**4-nitrophenylphosphatase (pho2) in Schizosaccharomyces pombe**

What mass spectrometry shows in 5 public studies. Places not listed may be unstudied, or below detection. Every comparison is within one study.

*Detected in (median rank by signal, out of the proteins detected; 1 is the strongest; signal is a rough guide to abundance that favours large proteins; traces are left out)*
• cultured cells: rank 270 of 1800 (4 studies, 250 to 320)

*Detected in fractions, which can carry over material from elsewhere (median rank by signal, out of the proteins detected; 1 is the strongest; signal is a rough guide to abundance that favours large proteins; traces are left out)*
• cultured cells, culture medium: rank 180 of 2800 (1 study)

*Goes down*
• thiamine (6 h, slp1 repression) vs 0 h, in fission yeast p41-nmt1:slp1 cells grown in EMM: 1.8× (n=4)